# I79_010854 MICOS complex subunit MIC60 in Cricetulus griseus

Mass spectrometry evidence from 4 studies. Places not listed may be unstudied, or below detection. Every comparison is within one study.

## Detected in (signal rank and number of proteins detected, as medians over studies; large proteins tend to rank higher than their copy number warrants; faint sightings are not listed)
* CHO-K1GS cells: rank 91 of 4700 (1 study)
* CHO-K1 cells: rank 250 of 4400 (3 studies, 180 to 620)

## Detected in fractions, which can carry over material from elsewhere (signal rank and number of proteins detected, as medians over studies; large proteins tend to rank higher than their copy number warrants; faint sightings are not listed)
* CHO cells, subcellular fractions pooled: rank 320 of 4600 (1 study)